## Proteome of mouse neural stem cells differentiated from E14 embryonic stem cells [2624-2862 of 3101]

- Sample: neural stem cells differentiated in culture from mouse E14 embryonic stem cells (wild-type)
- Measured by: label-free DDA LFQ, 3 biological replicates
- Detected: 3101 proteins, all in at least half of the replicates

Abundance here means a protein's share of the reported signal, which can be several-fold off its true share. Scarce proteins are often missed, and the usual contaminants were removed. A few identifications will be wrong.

| gene name | protein name | amount (ppm) | seen in |
| --- | --- | --- | --- |
| Suz12 | Polycomb protein Suz12 | 25 | 3/3 |
| P4ha1 | Prolyl 4-hydroxylase subunit alpha-1 | 25 | 3/3 |
| Ddx10 | Probable ATP-dependent RNA helicase DDX10 | 25 | 3/3 |
| Tfdp1 | Transcription factor Dp-1 | 25 | 3/3 |
| Osbpl9 | Oxysterol-binding protein-related protein 9 | 25 | 2/3 |
| Rilpl1 | RILP-like protein 1 | 25 | 2/3 |
| Trio | Triple functional domain protein | 25 | 3/3 |
| Pex14 | Peroxisomal membrane protein PEX14 | 25 | 3/3 |
| Capns1 | Calpain small subunit 1 | 25 | 3/3 |
| Lrrfip1 | Leucine-rich repeat flightless-interacting protein 1 | 25 | 3/3 |
| Ap1m2 | AP-1 complex subunit mu-2 | 25 | 3/3 |
| Pak4 | Serine/threonine-protein kinase PAK 4 | 25 | 3/3 |
| Noc3l | Nucleolar complex protein 3 homolog | 25 | 3/3 |
| Eya3 | Protein phosphatase EYA3 | 25 | 3/3 |
| Ap3m1 | AP-3 complex subunit mu-1 | 25 | 3/3 |
| Esrp1 | Epithelial splicing regulatory protein 1 | 25 | 3/3 |
| Nrf1 | Nuclear respiratory factor 1 | 25 | 3/3 |
| Plcb3 | 1-phosphatidylinositol 4,5-bisphosphate phosphodiesterase beta-3 | 25 | 3/3 |
| Tmem209 | Transmembrane protein 209 | 25 | 3/3 |
| Kif20a | Kinesin-like protein KIF20A | 24 | 3/3 |
| Asph | Aspartyl/asparaginyl beta-hydroxylase | 24 | 3/3 |
| Ylpm1 | YLP motif-containing protein 1 | 24 | 3/3 |
| Rnaseh2b | Ribonuclease H2 subunit B | 24 | 3/3 |
| Tubgcp2 | Gamma-tubulin complex component 2 | 24 | 3/3 |
| Zic2 | Zinc finger protein ZIC 2 | 24 | 2/3 |
| Mrpl44 | Large ribosomal subunit protein mL44 | 24 | 3/3 |
| Rbm22 | Pre-mRNA-splicing factor RBM22 | 24 | 3/3 |
| Znf462 | Zinc finger protein 462 | 24 | 3/3 |
| Afg3l2 | Mitochondrial inner membrane m-AAA protease component AFG3L2 | 24 | 3/3 |
| Map4k4 | Mitogen-activated protein kinase kinase kinase kinase 4 | 24 | 3/3 |
| Mrps5 | Small ribosomal subunit protein uS5m | 24 | 3/3 |
| Usp28 | Ubiquitin carboxyl-terminal hydrolase 28 | 24 | 3/3 |
| Psrc1 | Proline/serine-rich coiled-coil protein 1 | 24 | 2/3 |
| Glmn | Glomulin | 24 | 2/3 |
| Chtop | Chromatin target of PRMT1 protein | 24 | 3/3 |
| Abt1 | Activator of basal transcription 1 | 24 | 3/3 |
| Epb41l5 | Band 4.1-like protein 5 | 24 | 3/3 |
| Mapkapk3/Mapkapk2 | MAP kinase-activated protein kinase 3 | 24 | 3/3 |
| F11r | Junctional adhesion molecule A | 24 | 2/3 |
| Cpox | Oxygen-dependent coproporphyrinogen-III oxidase, mitochondrial | 24 | 3/3 |
| Cpt2 | Carnitine O-palmitoyltransferase 2, mitochondrial | 24 | 3/3 |
| Jmjd1c | Probable JmjC domain-containing histone demethylation protein 2C | 24 | 3/3 |
| Rab3gap2 | Rab3 GTPase-activating protein non-catalytic subunit | 24 | 2/3 |
| Arid2 | AT-rich interactive domain-containing protein 2 | 24 | 3/3 |
| Wdr48 | WD repeat-containing protein 48 | 24 | 3/3 |
| Zcchc3 | Zinc finger CCHC domain-containing protein 3 | 24 | 3/3 |
| Toe1 | Target of EGR1 protein 1 | 24 | 3/3 |
| Fto | Alpha-ketoglutarate-dependent dioxygenase FTO | 24 | 3/3 |
| Anapc7 | Anaphase-promoting complex subunit 7 | 24 | 3/3 |
| Hectd1 | E3 ubiquitin-protein ligase HECTD1 | 24 | 3/3 |
| Ndufa9 | NADH dehydrogenase [ubiquinone] 1 alpha subcomplex subunit 9, mitochondrial | 24 | 3/3 |
| Knstrn | Small kinetochore-associated protein | 24 | 3/3 |
| Pawr | PRKC apoptosis WT1 regulator protein | 24 | 3/3 |
| Ptpn13 | Tyrosine-protein phosphatase non-receptor type 13 | 24 | 3/3 |
| Tceal8 | Transcription elongation factor A protein-like 8 | 24 | 3/3 |
| Thg1l | Probable tRNA(His) guanylyltransferase | 24 | 3/3 |
| Iscu | Iron-sulfur cluster assembly enzyme ISCU | 24 | 3/3 |
| Xpo4 | Exportin-4 | 23 | 3/3 |
| Nsd2 | Histone-lysine N-methyltransferase NSD2 | 23 | 3/3 |
| Morc3 | MORC family CW-type zinc finger protein 3 | 23 | 3/3 |
| Anxa1 | Annexin A1 | 23 | 3/3 |
| Pus1 | Pseudouridylate synthase 1 homolog | 23 | 3/3 |
| Polr1g | DNA-directed RNA polymerase I subunit RPA34 | 23 | 3/3 |
| Ube2j1 | Ubiquitin-conjugating enzyme E2 J1 | 23 | 3/3 |
| Rai14 | Ankycorbin | 23 | 3/3 |
| Abcf3 | ATP-binding cassette sub-family F member 3 | 23 | 3/3 |
| Mmut | Methylmalonyl-CoA mutase, mitochondrial | 23 | 3/3 |
| Gipc1 | PDZ domain-containing protein GIPC1 | 23 | 3/3 |
| Trim24 | Transcription intermediary factor 1-alpha | 23 | 3/3 |
| Rnf220 | E3 ubiquitin-protein ligase Rnf220 | 23 | 2/3 |
| Wtap | Pre-mRNA-splicing regulator WTAP | 23 | 3/3 |
| Htatsf1 | 17S U2 SnRNP complex component HTATSF1 | 23 | 3/3 |
| Lancl1 | Glutathione S-transferase LANCL1 | 23 | 3/3 |
| Ppm1f | Protein phosphatase 1F | 23 | 3/3 |
| Cdca3 | Cell division cycle-associated protein 3 | 23 | 3/3 |
| Rpp25l | Ribonuclease P protein subunit p25-like protein | 23 | 3/3 |
| Ppif | Peptidyl-prolyl cis-trans isomerase F, mitochondrial | 23 | 2/3 |
| Pnpt1 | Polyribonucleotide nucleotidyltransferase 1, mitochondrial | 23 | 3/3 |
| Cdkn1c | Cyclin-dependent kinase inhibitor 1C | 23 | 3/3 |
| Notch2 | Neurogenic locus notch homolog protein 2 | 23 | 3/3 |
| Sars2 | Serine--tRNA ligase, mitochondrial | 23 | 3/3 |
| Strn | Striatin | 23 | 3/3 |
| Cdk12 | Cyclin-dependent kinase 12 | 23 | 3/3 |
| Mtcl1 | Microtubule cross-linking factor 1 | 23 | 3/3 |
| Ak4 | Adenylate kinase 4, mitochondrial | 23 | 3/3 |
| Ampd2 | AMP deaminase 2 | 23 | 3/3 |
| Znf428 | Zinc finger protein 428 | 22 | 2/3 |
| Sp1 | Transcription factor Sp1 | 22 | 3/3 |
| Smad4 | Mothers against decapentaplegic homolog 4 | 22 | 3/3 |
| Nop53 | Ribosome biogenesis protein NOP53 | 22 | 2/3 |
| Aldh16a1 | Aldehyde dehydrogenase family 16 member A1 | 22 | 3/3 |
| Acot9 | Acyl-coenzyme A thioesterase 9, mitochondrial | 22 | 3/3 |
| Bag1 | BAG family molecular chaperone regulator 1 | 22 | 3/3 |
| Gins1 | DNA replication complex GINS protein PSF1 | 22 | 3/3 |
| Mrpl41 | Large ribosomal subunit protein mL41 | 22 | 3/3 |
| Hagh | Hydroxyacylglutathione hydrolase, mitochondrial | 22 | 3/3 |
| Polr1e | DNA-directed RNA polymerase I subunit RPA49 | 22 | 3/3 |
| Gab1 | GRB2-associated-binding protein 1 | 22 | 3/3 |
| Gna11 | Guanine nucleotide-binding protein subunit alpha-11 | 22 | 3/3 |
| Dbr1 | Lariat debranching enzyme | 22 | 3/3 |
| Thap11 | THAP domain-containing protein 11 | 22 | 3/3 |
| Camsap3 | Calmodulin-regulated spectrin-associated protein 3 | 22 | 3/3 |
| Dcaf8 | DDB1- and CUL4-associated factor 8 | 22 | 2/3 |
| Opa1 | Dynamin-like GTPase OPA1, mitochondrial | 22 | 3/3 |
| Tigar | Fructose-2,6-bisphosphatase TIGAR | 22 | 3/3 |
| Hibadh | 3-hydroxyisobutyrate dehydrogenase, mitochondrial | 22 | 3/3 |
| Greb1l | GREB1-like protein | 22 | 3/3 |
| Pogz | Pogo transposable element with ZNF domain | 21 | 3/3 |
| Mrps34 | Small ribosomal subunit protein mS34 | 21 | 3/3 |
| Chka | Choline kinase alpha | 21 | 3/3 |
| Shroom2 | Protein Shroom2 | 21 | 3/3 |
| Stau1 | Double-stranded RNA-binding protein Staufen homolog 1 | 21 | 3/3 |
| Ep300/Crebbp | Histone acetyltransferase p300 | 21 | 3/3 |
| Eloa | Elongin-A | 21 | 3/3 |
| Qser1 | Glutamine and serine-rich protein 1 | 21 | 3/3 |
| Cyp20a1 | Cytochrome P450 20A1 | 21 | 3/3 |
| Me1 | NADP-dependent malic enzyme | 21 | 3/3 |
| Nepro | Nucleolus and neural progenitor protein | 21 | 3/3 |
| Def6 | Differentially expressed in FDCP 6 | 21 | 3/3 |
| Taf6 | Transcription initiation factor TFIID subunit 6 | 21 | 3/3 |
| Vps36 | Vacuolar protein-sorting-associated protein 36 | 21 | 3/3 |
| Pom121 | Nuclear envelope pore membrane protein POM 121 | 21 | 3/3 |
| Dync1li2 | Cytoplasmic dynein 1 light intermediate chain 2 | 21 | 3/3 |
| Hsd17b7 | 3-keto-steroid reductase/17-beta-hydroxysteroid dehydrogenase 7 | 21 | 3/3 |
| Mkrn2 | E3 ubiquitin-protein ligase makorin-2 | 21 | 3/3 |
| Cdc27 | Cell division cycle protein 27 homolog | 21 | 3/3 |
| Ints9 | Integrator complex subunit 9 | 21 | 3/3 |
| Gapvd1 | GTPase-activating protein and VPS9 domain-containing protein 1 | 21 | 3/3 |
| Tmem214 | Transmembrane protein 214 | 21 | 3/3 |
| Lztfl1 | Leucine zipper transcription factor-like protein 1 | 21 | 3/3 |
| Mrps15 | Small ribosomal subunit protein uS15m | 21 | 3/3 |
| Ptgr1 | Prostaglandin reductase 1 | 21 | 3/3 |
| Ddx31 | ATP-dependent DNA helicase DDX31 | 21 | 2/3 |
| Mrpl19 | Large ribosomal subunit protein bL19m | 21 | 3/3 |
| Ints12 | Integrator complex subunit 12 | 21 | 2/3 |
| Espl1 | Separin | 21 | 3/3 |
| Pgm2 | Phosphopentomutase | 21 | 3/3 |
| Utp25 | U3 small nucleolar RNA-associated protein 25 homolog | 21 | 3/3 |
| Tbpl1 | TATA box-binding protein-like 1 | 21 | 3/3 |
| Eif2b4 | Translation initiation factor eIF2B subunit delta | 21 | 3/3 |
| Grb10 | Growth factor receptor-bound protein 10 | 20 | 3/3 |
| Rabgap1 | Rab GTPase-activating protein 1 | 20 | 3/3 |
| Map1a | Microtubule-associated protein 1A | 20 | 3/3 |
| Kdm2b | Lysine-specific demethylase 2B | 20 | 2/3 |
| Mrps30 | Large ribosomal subunit protein mL65 | 20 | 3/3 |
| Gemin6 | Gem-associated protein 6 | 20 | 3/3 |
| Rnf126 | E3 ubiquitin-protein ligase RNF126 | 20 | 3/3 |
| Rpap1 | RNA polymerase II-associated protein 1 | 20 | 3/3 |
| Slc27a2 | Long-chain fatty acid transport protein 2 | 20 | 3/3 |
| Mrpl34 | Large ribosomal subunit protein bL34m | 20 | 3/3 |
| Abcb7 | Iron-sulfur clusters transporter ABCB7, mitochondrial | 20 | 3/3 |
| Dbt | Lipoamide acyltransferase component of branched-chain alpha-keto acid dehydrogenase complex, mitochondrial | 20 | 3/3 |
| Washc4 | WASH complex subunit 4 | 20 | 3/3 |
| Aspscr1 | Tether containing UBX domain for GLUT4 | 20 | 3/3 |
| Psmg4 | Proteasome assembly chaperone 4 | 20 | 3/3 |
| Nelfe | Negative elongation factor E | 20 | 3/3 |
| Zw10 | Centromere/kinetochore protein zw10 homolog | 20 | 3/3 |
| Stn1 | CST complex subunit STN1 | 20 | 3/3 |
| Cdk13 | Cyclin-dependent kinase 13 | 19 | 3/3 |
| Dcxr | L-xylulose reductase | 19 | 3/3 |
| Stim1 | Stromal interaction molecule 1 | 19 | 3/3 |
| Eif2d | Eukaryotic translation initiation factor 2D | 19 | 3/3 |
| Ncapg2 | Condensin-2 complex subunit G2 | 19 | 3/3 |
| Trub1 | Pseudouridylate synthase TRUB1 | 19 | 3/3 |
| Dnajb12 | DnaJ homolog subfamily B member 12 | 19 | 3/3 |
| Gtf3c4 | General transcription factor 3C polypeptide 4 | 19 | 3/3 |
| Pdcd4 | Programmed cell death protein 4 | 19 | 3/3 |
| Cdc40 | Pre-mRNA-processing factor 17 | 19 | 3/3 |
| Ctps2 | CTP synthase 2 | 19 | 3/3 |
| Tlk2/Tlk1 | Serine/threonine-protein kinase tousled-like 2 | 19 | 3/3 |
| Ints1 | Integrator complex subunit 1 | 19 | 3/3 |
| Nelfa | Negative elongation factor A | 19 | 3/3 |
| Prmt7 | Protein arginine N-methyltransferase 7 | 19 | 3/3 |
| Paox | Peroxisomal N(1)-acetyl-spermine/spermidine oxidase | 19 | 3/3 |
| Ppp2r2d | Serine/threonine-protein phosphatase 2A 55 kDa regulatory subunit B delta isoform | 19 | 3/3 |
| Apool | MICOS complex subunit Mic27 | 19 | 3/3 |
| Rabep2 | Rab GTPase-binding effector protein 2 | 19 | 3/3 |
| Wiz | Protein Wiz | 19 | 3/3 |
| Rock2 | Rho-associated protein kinase 2 | 19 | 3/3 |
| Rrn3 | RNA polymerase I-specific transcription initiation factor RRN3 | 19 | 2/3 |
| Nqo2 | Ribosyldihydronicotinamide dehydrogenase [quinone] | 19 | 3/3 |
| Ctu2 | Cytoplasmic tRNA 2-thiolation protein 2 | 19 | 3/3 |
| Nudt9 | ADP-ribose pyrophosphatase, mitochondrial | 19 | 3/3 |
| Srgap2 | SLIT-ROBO Rho GTPase-activating protein 2 | 19 | 3/3 |
| Fam76b | Protein FAM76B | 19 | 3/3 |
| Fbxl19 | F-box/LRR-repeat protein 19 | 19 | 3/3 |
| Tmem165 | Putative divalent cation/proton antiporter TMEM165 | 19 | 3/3 |
| Gsk3a | Glycogen synthase kinase-3 alpha | 19 | 3/3 |
| Rabep1 | Rab GTPase-binding effector protein 1 | 19 | 3/3 |
| Hmga2 | High mobility group protein HMGI-C | 19 | 3/3 |
| Agpat4 | 1-acyl-sn-glycerol-3-phosphate acyltransferase delta | 19 | 3/3 |
| Cnot11 | CCR4-NOT transcription complex subunit 11 | 19 | 3/3 |
| Akirin2 | Akirin-2 | 19 | 3/3 |
| Capn2 | Calpain-2 catalytic subunit | 19 | 3/3 |
| QNG1 | Queuosine 5'-phosphate N-glycosylase/hydrolase | 19 | 3/3 |
| Mark2 | Serine/threonine-protein kinase MARK2 | 19 | 3/3 |
| Vps13c | Intermembrane lipid transfer protein VPS13C | 18 | 3/3 |
| Gstt2 | Glutathione S-transferase theta-2 | 18 | 3/3 |
| Yif1b | Protein YIF1B | 18 | 3/3 |
| Uri1 | Unconventional prefoldin RPB5 interactor | 18 | 3/3 |
| Mad1l1 | Mitotic spindle assembly checkpoint protein MAD1 | 18 | 3/3 |
| Mical1 | [F-actin]-monooxygenase MICAL1 | 18 | 3/3 |
| Rsrc2 | Arginine/serine-rich coiled-coil protein 2 | 18 | 3/3 |
| Galt | Galactose-1-phosphate uridylyltransferase | 18 | 3/3 |
| Cttnbp2nl | CTTNBP2 N-terminal-like protein | 18 | 3/3 |
| Ercc3 | General transcription and DNA repair factor IIH helicase/translocase subunit XPB | 18 | 3/3 |
| Pip4k2b/Pip4k2a | Phosphatidylinositol 5-phosphate 4-kinase type-2 beta | 18 | 3/3 |
| Wdr35 | WD repeat-containing protein 35 | 18 | 3/3 |
| Ttc5 | Tetratricopeptide repeat protein 5 | 18 | 3/3 |
| Myl9 | Myosin regulatory light polypeptide 9 | 18 | 3/3 |
| Sbno1 | Protein strawberry notch homolog 1 | 18 | 3/3 |
| Tbc1d13 | TBC1 domain family member 13 | 18 | 3/3 |
| Morc2a | ATPase MORC2A | 18 | 3/3 |
| Plbd2 | Putative phospholipase B-like 2 | 18 | 2/3 |
| Txlng | Gamma-taxilin | 18 | 3/3 |
| Msh3 | DNA mismatch repair protein Msh3 | 18 | 3/3 |
| Scrn1 | Secernin-1 | 18 | 3/3 |
| Shoc2 | Leucine-rich repeat protein SHOC-2 | 18 | 3/3 |
| Hsd17b11 | Estradiol 17-beta-dehydrogenase 11 | 18 | 3/3 |
| Cdc20 | Cell division cycle protein 20 homolog | 18 | 3/3 |
| Brd2 | Bromodomain-containing protein 2 | 18 | 3/3 |
| Ccdc9 | Coiled-coil domain-containing protein 9 | 18 | 3/3 |
| Fsaf1 | 40S small subunit processome assembly factor 1 | 18 | 3/3 |
| Gbf1 | Golgi-specific brefeldin A-resistance guanine nucleotide exchange factor 1 | 18 | 3/3 |
| Abhd14b | Putative protein-lysine deacylase ABHD14B | 18 | 3/3 |
| Ccnt1 | Cyclin-T1 | 18 | 3/3 |
| Mccc2 | Methylcrotonoyl-CoA carboxylase beta chain, mitochondrial | 18 | 3/3 |
| Fbxo21 | F-box only protein 21 | 17 | 3/3 |
| Eef1akmt1 | EEF1A lysine methyltransferase 1 | 17 | 2/3 |
| Hirip3 | HIRA-interacting protein 3 | 17 | 3/3 |
| Coro1a | Coronin-1A | 17 | 3/3 |
| Mia3 | Transport and Golgi organization protein 1 homolog | 17 | 3/3 |
| Gak | Cyclin-G-associated kinase | 17 | 3/3 |
| Zwilch | Protein zwilch homolog | 17 | 3/3 |
| Actr10 | Actin-related protein 10 | 17 | 3/3 |
| Pisd | Phosphatidylserine decarboxylase proenzyme, mitochondrial | 17 | 3/3 |
| Dhodh | Dihydroorotate dehydrogenase (quinone), mitochondrial | 17 | 3/3 |
| Gemin2 | Gem-associated protein 2 | 17 | 3/3 |
| Ldb1 | LIM domain-binding protein 1 | 17 | 3/3 |